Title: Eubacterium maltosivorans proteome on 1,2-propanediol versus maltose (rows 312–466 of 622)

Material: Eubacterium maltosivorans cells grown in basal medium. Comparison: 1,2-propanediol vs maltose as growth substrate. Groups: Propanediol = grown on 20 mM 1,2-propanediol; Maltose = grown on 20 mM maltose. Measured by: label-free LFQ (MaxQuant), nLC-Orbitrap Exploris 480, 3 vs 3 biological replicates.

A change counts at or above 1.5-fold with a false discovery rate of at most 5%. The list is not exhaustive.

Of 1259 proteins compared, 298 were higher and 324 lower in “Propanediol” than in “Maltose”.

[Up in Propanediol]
{"Gene or accession": "QCT72926.1", "Name": "2-oxoacid:ferredoxin oxidoreductase subunit beta", "Fold change": "2.1-fold", "Consistent replicates": "3/3", "q": 0.0007}
{"Gene or accession": "QCT71496.1", "Name": "transcription-repair coupling factor", "Fold change": "2.1-fold", "Consistent replicates": "3/3", "q": 0.009}
{"Gene or accession": "QCT69917.1", "Name": "ATP-dependent chaperone ClpB", "Fold change": "2.1-fold", "Consistent replicates": "3/3", "q": 0.001}
{"Gene or accession": "QCT71239.1", "Name": "PTS-dependent dihydroxyacetone kinase phosphotransferase subunit DhaM", "Fold change": "2.1-fold", "Consistent replicates": "3/3", "q": 0.002}
{"Gene or accession": "QCT73624.1", "Name": "S41 family peptidase", "Fold change": "2.1-fold", "Consistent replicates": "3/3", "q": 0.002}
{"Gene or accession": "QCT70081.1", "Name": "amino acid ABC transporter ATP-binding protein", "Fold change": "2.1-fold", "Consistent replicates": "3/3", "q": 0.002}
{"Gene or accession": "QCT71416.1", "Name": "1-phosphofructokinase", "Fold change": "2.1-fold", "Consistent replicates": "3/3", "q": 0.004}
{"Gene or accession": "QCT71466.1", "Name": "thioredoxin", "Fold change": "2.1-fold", "Consistent replicates": "3/3", "q": 0.003}
{"Gene or accession": "QCT71025.1", "Name": "zinc metallopeptidase", "Fold change": "2.1-fold", "Consistent replicates": "3/3", "q": 0.0005}
{"Gene or accession": "QCT71888.1", "Name": "methyltransferase domain-containing protein", "Fold change": "2.1-fold", "Consistent replicates": "3/3", "q": 0.002}
{"Gene or accession": "QCT69976.1", "Name": "cyclase family protein", "Fold change": "2-fold", "Consistent replicates": "3/3", "q": 0.005}
{"Gene or accession": "QCT70016.1", "Name": "hypothetical protein CPZ25_001390", "Fold change": "2-fold", "Consistent replicates": "3/3", "q": 0.003}
{"Gene or accession": "QCT71870.1", "Name": "rubrerythrin family protein", "Fold change": "2-fold", "Consistent replicates": "3/3", "q": 0.0002}
{"Gene or accession": "QCT73031.1", "Name": "hypothetical protein CPZ25_017400", "Fold change": "2-fold", "Consistent replicates": "3/3", "q": 0.01}
{"Gene or accession": "QCT70006.1", "Name": "enoyl-[acyl-carrier-protein] reductase FabK", "Fold change": "2-fold", "Consistent replicates": "3/3", "q": 0.01}
{"Gene or accession": "QCT71841.1", "Name": "Hsp20/alpha crystallin family protein", "Fold change": "2-fold", "Consistent replicates": "3/3", "q": 0.03}
{"Gene or accession": "QCT72749.1", "Name": "hypothetical protein CPZ25_015925", "Fold change": "2-fold", "Consistent replicates": "3/3", "q": 0.003}
{"Gene or accession": "QCT72246.1", "Name": "tRNA uridine-5-carboxymethylaminomethyl(34) synthesis GTPase MnmE", "Fold change": "2-fold", "Consistent replicates": "3/3", "q": 0.01}
{"Gene or accession": "QCT73310.1", "Name": "heat-inducible transcription repressor HrcA", "Fold change": "2-fold", "Consistent replicates": "3/3", "q": 0.01}
{"Gene or accession": "QCT72974.1", "Name": "phosphate butyryltransferase", "Fold change": "2-fold", "Consistent replicates": "3/3", "q": 0.0003}
{"Gene or accession": "QCT71358.1", "Name": "UDP-N-acetylmuramate dehydrogenase", "Fold change": "2-fold", "Consistent replicates": "3/3", "q": 0.005}
{"Gene or accession": "QCT71679.1", "Name": "ABC transporter ATP-binding protein", "Fold change": "2-fold", "Consistent replicates": "3/3", "q": 0.006}
{"Gene or accession": "QCT72862.1", "Name": "3-dehydroquinate synthase", "Fold change": "2-fold", "Consistent replicates": "3/3", "q": 0.001}
{"Gene or accession": "QCT71774.1", "Name": "glycerol dehydratase", "Fold change": "2-fold", "Consistent replicates": "3/3", "q": 0.006}
{"Gene or accession": "QCT73245.1", "Name": "excinuclease ABC subunit UvrC", "Fold change": "2-fold", "Consistent replicates": "3/3", "q": 0.005}
{"Gene or accession": "QCT72010.1", "Name": "transcriptional regulator", "Fold change": "2-fold", "Consistent replicates": "3/3", "q": 0.003}
{"Gene or accession": "QCT72329.1", "Name": "histidine kinase", "Fold change": "2-fold", "Consistent replicates": "3/3", "q": 0.01}
{"Gene or accession": "QCT72657.1", "Name": "arginine deiminase", "Fold change": "2-fold", "Consistent replicates": "3/3", "q": 0.001}
{"Gene or accession": "QCT70051.1", "Name": "glycoside hydrolase family 25", "Fold change": "2-fold", "Consistent replicates": "3/3", "q": 0.002}
{"Gene or accession": "QCT71389.1", "Name": "phytoene desaturase", "Fold change": "2-fold", "Consistent replicates": "3/3", "q": 0.002}
{"Gene or accession": "QCT73117.1", "Name": "chaperonin GroEL", "Fold change": "1.9-fold", "Consistent replicates": "3/3", "q": 0.0005}
{"Gene or accession": "QCT72927.1", "Name": "2-oxoacid:acceptor oxidoreductase subunit alpha", "Fold change": "1.9-fold", "Consistent replicates": "3/3", "q": 0.0008}
{"Gene or accession": "QCT71866.1", "Name": "molecular chaperone HtpG", "Fold change": "1.9-fold", "Consistent replicates": "3/3", "q": 0.002}
{"Gene or accession": "QCT71891.1", "Name": "alpha/beta hydrolase", "Fold change": "1.9-fold", "Consistent replicates": "3/3", "q": 0.004}
{"Gene or accession": "QCT71486.1", "Name": "thioesterase", "Fold change": "1.9-fold", "Consistent replicates": "3/3", "q": 0.004}
{"Gene or accession": "QCT72599.1", "Name": "RNA-binding transcriptional accessory protein", "Fold change": "1.9-fold", "Consistent replicates": "3/3", "q": 0.0008}
{"Gene or accession": "QCT72748.1", "Name": "bifunctional glutamate--cysteine ligase GshA/glutathione synthetase GshB", "Fold change": "1.9-fold", "Consistent replicates": "3/3", "q": 0.0004}
{"Gene or accession": "QCT73078.1", "Name": "ACT domain-containing protein", "Fold change": "1.9-fold", "Consistent replicates": "3/3", "q": 0.003}
{"Gene or accession": "QCT71603.1", "Name": "aconitate hydratase", "Fold change": "1.9-fold", "Consistent replicates": "3/3", "q": 0.003}
{"Gene or accession": "QCT69970.1", "Name": "isoprenyl transferase", "Fold change": "1.9-fold", "Consistent replicates": "3/3", "q": 0.006}
{"Gene or accession": "QCT70604.1", "Name": "", "Fold change": "1.9-fold", "Consistent replicates": "3/3", "q": 0.01}
{"Gene or accession": "QCT71265.1", "Name": "FprA family A-type flavoprotein", "Fold change": "1.9-fold", "Consistent replicates": "3/3", "q": 0.006}
{"Gene or accession": "QCT70642.1", "Name": "hypothetical protein CPZ25_004645", "Fold change": "1.9-fold", "Consistent replicates": "3/3", "q": 0.02}
{"Gene or accession": "QCT73320.1", "Name": "PBP1A family penicillin-binding protein", "Fold change": "1.9-fold", "Consistent replicates": "3/3", "q": 0.003}
{"Gene or accession": "QCT69944.1", "Name": "hypothetical protein CPZ25_001005", "Fold change": "1.9-fold", "Consistent replicates": "3/3", "q": 0.02}
{"Gene or accession": "QCT73542.1", "Name": "hypothetical protein CPZ25_020280", "Fold change": "1.9-fold", "Consistent replicates": "3/3", "q": 0.01}
{"Gene or accession": "QCT73615.1", "Name": "replication-associated recombination protein A", "Fold change": "1.9-fold", "Consistent replicates": "3/3", "q": 0.003}
{"Gene or accession": "QCT71038.1", "Name": "cell division protein SepF", "Fold change": "1.8-fold", "Consistent replicates": "3/3", "q": 0.02}
{"Gene or accession": "QCT69830.1", "Name": "dTDP-4-amino-4,6-dideoxygalactose transaminase", "Fold change": "1.8-fold", "Consistent replicates": "3/3", "q": 0.03}
{"Gene or accession": "QCT73369.1", "Name": "exodeoxyribonuclease VII large subunit", "Fold change": "1.8-fold", "Consistent replicates": "3/3", "q": 0.01}
{"Gene or accession": "QCT72193.1", "Name": "thioredoxin", "Fold change": "1.8-fold", "Consistent replicates": "3/3", "q": 0.003}
{"Gene or accession": "QCT70760.1", "Name": "ATP-dependent metallopeptidase FtsH/Yme1/Tma family protein", "Fold change": "1.8-fold", "Consistent replicates": "3/3", "q": 0.001}
{"Gene or accession": "QCT73312.1", "Name": "molecular chaperone DnaK", "Fold change": "1.8-fold", "Consistent replicates": "3/3", "q": 0.001}
{"Gene or accession": "QCT71040.1", "Name": "hypothetical protein CPZ25_006775", "Fold change": "1.8-fold", "Consistent replicates": "3/3", "q": 0.02}
{"Gene or accession": "QCT73234.1", "Name": "cysteine synthase A", "Fold change": "1.8-fold", "Consistent replicates": "3/3", "q": 0.003}
{"Gene or accession": "QCT73263.1", "Name": "hypothetical protein CPZ25_018735", "Fold change": "1.8-fold", "Consistent replicates": "3/3", "q": 0.008}
{"Gene or accession": "QCT71498.1", "Name": "ribose-phosphate pyrophosphokinase", "Fold change": "1.8-fold", "Consistent replicates": "3/3", "q": 0.002}
{"Gene or accession": "QCT70180.1", "Name": "electron transfer flavoprotein subunit alpha", "Fold change": "1.8-fold", "Consistent replicates": "3/3", "q": 0.03}
{"Gene or accession": "QCT72094.1", "Name": "hypothetical protein CPZ25_012430", "Fold change": "1.8-fold", "Consistent replicates": "3/3", "q": 0.009}
{"Gene or accession": "QCT69820.1", "Name": "hypothetical protein CPZ25_000380", "Fold change": "1.8-fold", "Consistent replicates": "3/3", "q": 0.004}
{"Gene or accession": "QCT70179.1", "Name": "electron transfer flavoprotein subunit beta/FixA family protein", "Fold change": "1.8-fold", "Consistent replicates": "3/3", "q": 0.02}
{"Gene or accession": "QCT69790.1", "Name": "ATP-binding protein", "Fold change": "1.8-fold", "Consistent replicates": "3/3", "q": 0.005}
{"Gene or accession": "QCT71354.1", "Name": "DNA-binding protein WhiA", "Fold change": "1.8-fold", "Consistent replicates": "3/3", "q": 0.009}
{"Gene or accession": "QCT70024.1", "Name": "ribosome biogenesis GTPase Der", "Fold change": "1.8-fold", "Consistent replicates": "3/3", "q": 0.003}
{"Gene or accession": "QCT70079.1", "Name": "amino acid ABC transporter substrate-binding protein", "Fold change": "1.8-fold", "Consistent replicates": "3/3", "q": 0.006}
{"Gene or accession": "QCT72661.1", "Name": "ornithine carbamoyltransferase", "Fold change": "1.8-fold", "Consistent replicates": "3/3", "q": 0.02}
{"Gene or accession": "QCT71682.1", "Name": "phosphate butyryltransferase", "Fold change": "1.8-fold", "Consistent replicates": "3/3", "q": 0.03}
{"Gene or accession": "QCT70408.1", "Name": "DUF1727 domain-containing protein", "Fold change": "1.8-fold", "Consistent replicates": "3/3", "q": 0.002}
{"Gene or accession": "QCT70476.1", "Name": "GNAT family N-acetyltransferase", "Fold change": "1.8-fold", "Consistent replicates": "3/3", "q": 0.006}
{"Gene or accession": "QCT71573.1", "Name": "ATP-dependent helicase", "Fold change": "1.8-fold", "Consistent replicates": "3/3", "q": 0.003}
{"Gene or accession": "QCT72087.1", "Name": "phosphopyruvate hydratase", "Fold change": "1.8-fold", "Consistent replicates": "3/3", "q": 0.003}
{"Gene or accession": "QCT70698.1", "Name": "UDP-N-acetylmuramoyl-L-alanine--D-glutamate ligase", "Fold change": "1.8-fold", "Consistent replicates": "3/3", "q": 0.005}
{"Gene or accession": "QCT73578.1", "Name": "hypothetical protein CPZ25_000150", "Fold change": "1.8-fold", "Consistent replicates": "3/3", "q": 0.003}
{"Gene or accession": "QCT71247.1", "Name": "hypothetical protein CPZ25_007870", "Fold change": "1.8-fold", "Consistent replicates": "3/3", "q": 0.005}
{"Gene or accession": "QCT70912.1", "Name": "endopeptidase La", "Fold change": "1.8-fold", "Consistent replicates": "3/3", "q": 0.01}
{"Gene or accession": "QCT71446.1", "Name": "ribonuclease J", "Fold change": "1.8-fold", "Consistent replicates": "3/3", "q": 0.001}
{"Gene or accession": "QCT70671.1", "Name": "ATP-dependent protease ATPase subunit HslU", "Fold change": "1.7-fold", "Consistent replicates": "3/3", "q": 0.001}

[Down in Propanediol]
{"Gene or accession": "QCT72373.1", "Protein name": "class I SAM-dependent methyltransferase", "Fold change": "2.4-fold", "Consistent replicates": "3/3", "q": 0.007}
{"Gene or accession": "QCT70360.1", "Protein name": "carbon-nitrogen hydrolase family protein", "Fold change": "2.4-fold", "Consistent replicates": "3/3", "q": 0.002}
{"Gene or accession": "QCT72601.1", "Protein name": "CarD family transcriptional regulator", "Fold change": "2.4-fold", "Consistent replicates": "3/3", "q": 0.001}
{"Gene or accession": "QCT73256.1", "Protein name": "acetyl-CoA synthase subunit gamma", "Fold change": "2.4-fold", "Consistent replicates": "3/3", "q": 0.0003}
{"Gene or accession": "QCT70265.1", "Protein name": "DUF4445 domain-containing protein", "Fold change": "2.4-fold", "Consistent replicates": "2/2", "q": 0.001}
{"Gene or accession": "QCT72619.1", "Protein name": "acyl-CoA dehydrogenase", "Fold change": "2.4-fold", "Consistent replicates": "3/3", "q": "6e-05"}
{"Gene or accession": "QCT72870.1", "Protein name": "3-phosphoserine/phosphohydroxythreonine transaminase", "Fold change": "2.4-fold", "Consistent replicates": "3/3", "q": 0.0003}
{"Gene or accession": "QCT69848.1", "Protein name": "carbohydrate kinase", "Fold change": "2.3-fold", "Consistent replicates": "3/3", "q": 0.001}
{"Gene or accession": "QCT72008.1", "Protein name": "methyltetrahydrofolate cobalamin methyltransferase", "Fold change": "2.3-fold", "Consistent replicates": "3/3", "q": 0.0007}
{"Gene or accession": "QCT72045.1", "Protein name": "(4Fe-4S)-binding protein", "Fold change": "2.3-fold", "Consistent replicates": "3/3", "q": 0.0009}
{"Gene or accession": "QCT73040.1", "Protein name": "30S ribosomal protein S21", "Fold change": "2.3-fold", "Consistent replicates": "3/3", "q": 0.006}
{"Gene or accession": "QCT71585.1", "Protein name": "glycosyltransferase", "Fold change": "2.3-fold", "Consistent replicates": "3/3", "q": 0.008}
{"Gene or accession": "QCT70609.1", "Protein name": "molybdate ABC transporter substrate-binding protein", "Fold change": "2.3-fold", "Consistent replicates": "3/3", "q": 0.002}
{"Gene or accession": "QCT73346.1", "Protein name": "competence protein TfoX", "Fold change": "2.3-fold", "Consistent replicates": "2/2", "q": 0.003}
{"Gene or accession": "QCT70399.1", "Protein name": "V-type ATP synthase subunit F", "Fold change": "2.3-fold", "Consistent replicates": "3/3", "q": 0.0006}
{"Gene or accession": "QCT72247.1", "Protein name": "protein jag", "Fold change": "2.3-fold", "Consistent replicates": "3/3", "q": 0.0006}
{"Gene or accession": "QCT70145.1", "Protein name": "Xaa-His dipeptidase", "Fold change": "2.3-fold", "Consistent replicates": "3/3", "q": 0.0001}
{"Gene or accession": "QCT69870.1", "Protein name": "nickel pincer cofactor biosynthesis protein LarB", "Fold change": "2.2-fold", "Consistent replicates": "3/3", "q": 0.002}
{"Gene or accession": "QCT73472.1", "Protein name": "TrpB-like pyridoxal phosphate-dependent enzyme", "Fold change": "2.2-fold", "Consistent replicates": "3/3", "q": 0.0003}
{"Gene or accession": "QCT71845.1", "Protein name": "dihydroorotase", "Fold change": "2.2-fold", "Consistent replicates": "3/3", "q": 0.002}
{"Gene or accession": "QCT71019.1", "Protein name": "50S ribosomal protein L28", "Fold change": "2.2-fold", "Consistent replicates": "3/3", "q": 0.005}
{"Gene or accession": "QCT72291.1", "Protein name": "galactitol-1-phosphate 5-dehydrogenase", "Fold change": "2.2-fold", "Consistent replicates": "3/3", "q": 0.001}
{"Gene or accession": "QCT73689.1", "Protein name": "XTP/dITP diphosphatase", "Fold change": "2.2-fold", "Consistent replicates": "3/3", "q": 0.005}
{"Gene or accession": "QCT72835.1", "Protein name": "type I glyceraldehyde-3-phosphate dehydrogenase", "Fold change": "2.2-fold", "Consistent replicates": "3/3", "q": 0.0009}
{"Gene or accession": "QCT70395.1", "Protein name": "V-type ATP synthase subunit I", "Fold change": "2.2-fold", "Consistent replicates": "3/3", "q": 0.0007}
{"Gene or accession": "QCT73107.1", "Protein name": "tRNA (adenosine(37)-N6)-threonylcarbamoyltransferase complex dimerization subunit type 1 TsaB", "Fold change": "2.2-fold", "Consistent replicates": "3/3", "q": 0.005}
{"Gene or accession": "QCT70636.1", "Protein name": "transcriptional regulator", "Fold change": "2.2-fold", "Consistent replicates": "3/3", "q": 0.001}
{"Gene or accession": "QCT71314.1", "Protein name": "CHAP domain-containing protein", "Fold change": "2.2-fold", "Consistent replicates": "3/3", "q": 0.003}
{"Gene or accession": "QCT72182.1", "Protein name": "type I restriction-modification system subunit M", "Fold change": "2.1-fold", "Consistent replicates": "3/3", "q": 0.0006}
{"Gene or accession": "QCT70086.1", "Protein name": "pyruvate, phosphate dikinase", "Fold change": "2.1-fold", "Consistent replicates": "3/3", "q": 0.0004}
{"Gene or accession": "QCT70631.1", "Protein name": "selenium-dependent xanthine dehydrogenase", "Fold change": "2.1-fold", "Consistent replicates": "3/3", "q": 0.002}
{"Gene or accession": "QCT71492.1", "Protein name": "HU family DNA-binding protein", "Fold change": "2.1-fold", "Consistent replicates": "3/3", "q": 0.001}
{"Gene or accession": "QCT70007.1", "Protein name": "nitronate monooxygenase", "Fold change": "2.1-fold", "Consistent replicates": "3/3", "q": 0.005}
{"Gene or accession": "QCT73577.1", "Protein name": "YjzC family protein", "Fold change": "2.1-fold", "Consistent replicates": "3/3", "q": 0.005}
{"Gene or accession": "QCT71728.1", "Protein name": "50S ribosomal protein L24", "Fold change": "2.1-fold", "Consistent replicates": "3/3", "q": 0.008}
{"Gene or accession": "QCT70450.1", "Protein name": "hypothetical protein CPZ25_003645", "Fold change": "2.1-fold", "Consistent replicates": "3/3", "q": 0.005}
{"Gene or accession": "QCT70707.1", "Protein name": "4Fe-4S dicluster domain-containing protein", "Fold change": "2.1-fold", "Consistent replicates": "3/3", "q": 0.0006}
{"Gene or accession": "QCT71411.1", "Protein name": "hypothetical protein CPZ25_008725", "Fold change": "2.1-fold", "Consistent replicates": "3/3", "q": 0.008}
{"Gene or accession": "QCT69846.1", "Protein name": "glycerol-3-phosphate dehydrogenase", "Fold change": "2.1-fold", "Consistent replicates": "3/3", "q": 0.001}
{"Gene or accession": "QCT70400.1", "Protein name": "V-type ATP synthase subunit B", "Fold change": "2.1-fold", "Consistent replicates": "3/3", "q": 0.001}
{"Gene or accession": "QCT73217.1", "Protein name": "tRNA guanosine(34) transglycosylase Tgt", "Fold change": "2.1-fold", "Consistent replicates": "3/3", "q": 0.002}
{"Gene or accession": "QCT72612.1", "Protein name": "class II aldolase/adducin family protein", "Fold change": "2-fold", "Consistent replicates": "3/3", "q": 0.002}
{"Gene or accession": "QCT72575.1", "Protein name": "GntR family transcriptional regulator", "Fold change": "2-fold", "Consistent replicates": "2/2", "q": 0.05}
{"Gene or accession": "QCT71720.1", "Protein name": "50S ribosomal protein L15", "Fold change": "2-fold", "Consistent replicates": "3/3", "q": 0.002}
{"Gene or accession": "QCT71726.1", "Protein name": "type Z 30S ribosomal protein S14", "Fold change": "2-fold", "Consistent replicates": "3/3", "q": 0.008}
{"Gene or accession": "QCT73661.1", "Protein name": "TetR/AcrR family transcriptional regulator", "Fold change": "2-fold", "Consistent replicates": "3/3", "q": 0.004}
{"Gene or accession": "QCT73528.1", "Protein name": "ribonuclease III", "Fold change": "2-fold", "Consistent replicates": "3/3", "q": 0.006}
{"Gene or accession": "QCT72849.1", "Protein name": "alpha/beta hydrolase", "Fold change": "2-fold", "Consistent replicates": "2/2", "q": 0.02}
{"Gene or accession": "QCT70425.1", "Protein name": "translation initiation factor IF-3", "Fold change": "2-fold", "Consistent replicates": "3/3", "q": 0.0003}
{"Gene or accession": "QCT73379.1", "Protein name": "Na/Pi cotransporter family protein", "Fold change": "2-fold", "Consistent replicates": "3/3", "q": 0.006}
{"Gene or accession": "QCT70778.1", "Protein name": "dCTP deaminase", "Fold change": "2-fold", "Consistent replicates": "3/3", "q": 0.007}
{"Gene or accession": "QCT70291.1", "Protein name": "UDP-glucose 4-epimerase GalE", "Fold change": "2-fold", "Consistent replicates": "3/3", "q": 0.002}
{"Gene or accession": "QCT70709.1", "Protein name": "arylesterase", "Fold change": "2-fold", "Consistent replicates": "3/3", "q": 0.01}
{"Gene or accession": "QCT72183.1", "Protein name": "restriction endonuclease subunit S", "Fold change": "2-fold", "Consistent replicates": "3/3", "q": 0.003}
{"Gene or accession": "QCT71232.1", "Protein name": "DNA polymerase III subunit alpha", "Fold change": "2-fold", "Consistent replicates": "3/3", "q": 0.007}
{"Gene or accession": "QCT69985.1", "Protein name": "DeoR/GlpR transcriptional regulator", "Fold change": "2-fold", "Consistent replicates": "3/3", "q": 0.003}
{"Gene or accession": "QCT70549.1", "Protein name": "molybdopterin-guanine dinucleotide biosynthesis protein", "Fold change": "2-fold", "Consistent replicates": "3/3", "q": 0.003}
{"Gene or accession": "QCT71077.1", "Protein name": "hypothetical protein CPZ25_006970", "Fold change": "2-fold", "Consistent replicates": "3/3", "q": 0.004}
{"Gene or accession": "QCT72453.1", "Protein name": "cobalamin-binding protein", "Fold change": "2-fold", "Consistent replicates": "3/3", "q": 0.002}
{"Gene or accession": "QCT72618.1", "Protein name": "3-hydroxybutyryl-CoA dehydrogenase", "Fold change": "2-fold", "Consistent replicates": "3/3", "q": 0.0003}
{"Gene or accession": "QCT70623.1", "Protein name": "carbamate kinase", "Fold change": "2-fold", "Consistent replicates": "3/3", "q": 0.002}
{"Gene or accession": "QCT72292.1", "Protein name": "MurR/RpiR family transcriptional regulator", "Fold change": "1.9-fold", "Consistent replicates": "3/3", "q": 0.006}
{"Gene or accession": "QCT72089.1", "Protein name": "phenylacetate--CoA ligase family protein", "Fold change": "1.9-fold", "Consistent replicates": "3/3", "q": 0.005}
{"Gene or accession": "QCT69849.1", "Protein name": "hypothetical protein CPZ25_000525", "Fold change": "1.9-fold", "Consistent replicates": "3/3", "q": 0.002}
{"Gene or accession": "QCT70872.1", "Protein name": "DegT/DnrJ/EryC1/StrS family aminotransferase", "Fold change": "1.9-fold", "Consistent replicates": "2/2", "q": 0.01}
{"Gene or accession": "QCT72041.1", "Protein name": "aldehyde:ferredoxin oxidoreductase", "Fold change": "1.9-fold", "Consistent replicates": "3/3", "q": 0.004}
{"Gene or accession": "QCT72527.1", "Protein name": "ABC transporter ATP-binding protein", "Fold change": "1.9-fold", "Consistent replicates": "3/3", "q": 0.005}
{"Gene or accession": "QCT71231.1", "Protein name": "6-phosphofructokinase", "Fold change": "1.9-fold", "Consistent replicates": "3/3", "q": 0.0004}
{"Gene or accession": "QCT69839.1", "Protein name": "GyaR protein", "Fold change": "1.9-fold", "Consistent replicates": "3/3", "q": 0.005}
{"Gene or accession": "QCT69847.1", "Protein name": "sugar-binding transcriptional regulator", "Fold change": "1.9-fold", "Consistent replicates": "3/3", "q": 0.004}
{"Gene or accession": "QCT73565.1", "Protein name": "ACT domain-containing protein", "Fold change": "1.9-fold", "Consistent replicates": "3/3", "q": 0.003}
{"Gene or accession": "QCT71308.1", "Protein name": "4Fe-4S dicluster domain-containing protein", "Fold change": "1.9-fold", "Consistent replicates": "3/3", "q": 0.003}
{"Gene or accession": "QCT71760.1", "Protein name": "MoxR family ATPase", "Fold change": "1.9-fold", "Consistent replicates": "3/3", "q": 0.001}
{"Gene or accession": "QCT70001.1", "Protein name": "acetyl-CoA carboxylase biotin carboxyl carrier protein", "Fold change": "1.9-fold", "Consistent replicates": "3/3", "q": 0.003}
{"Gene or accession": "QCT71848.1", "Protein name": "FAA hydrolase family protein", "Fold change": "1.9-fold", "Consistent replicates": "3/3", "q": 0.001}
{"Gene or accession": "QCT72260.1", "Protein name": "PTS galactitol transporter subunit IIB", "Fold change": "1.9-fold", "Consistent replicates": "3/3", "q": 0.0007}
{"Gene or accession": "QCT73567.1", "Protein name": "2,3,4,5-tetrahydropyridine-2,6-dicarboxylate N-acetyltransferase", "Fold change": "1.9-fold", "Consistent replicates": "3/3", "q": 0.001}
{"Gene or accession": "QCT70799.1", "Protein name": "Trk system potassium transporter TrkA", "Fold change": "1.9-fold", "Consistent replicates": "3/3", "q": 0.003}